Title: PACSIN1 – Protein kinase C and casein kinase substrate in neurons protein 1 in Macaca mulatta

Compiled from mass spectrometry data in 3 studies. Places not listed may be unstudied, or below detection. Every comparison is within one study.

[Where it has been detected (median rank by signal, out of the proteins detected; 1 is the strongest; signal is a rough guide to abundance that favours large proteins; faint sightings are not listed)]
• frontal pole; no. 99 of 6000 (1 study)
• superior temporal gyrus; no. 130 of 6000 (1 study)
• hypothalamus; no. 180 of 6100 (1 study)
• supramarginal gyrus; no. 190 of 6200 (1 study)
• entorhinal cortex; no. 110 of 1300 (1 study)
• hippocampus; no. 250 of 5800 (1 study)
• primary visual cortex; no. 140 of 1200 (1 study)
• dorsolateral prefrontal cortex; no. 130 of 1100 (1 study)
• pituitary gland; no. 4400 of 7200 (1 study)

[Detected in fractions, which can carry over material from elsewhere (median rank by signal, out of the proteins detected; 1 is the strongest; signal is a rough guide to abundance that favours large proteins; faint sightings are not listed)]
• prefrontal cortex, heat-stable fraction; no. 13 of 1200 (1 study)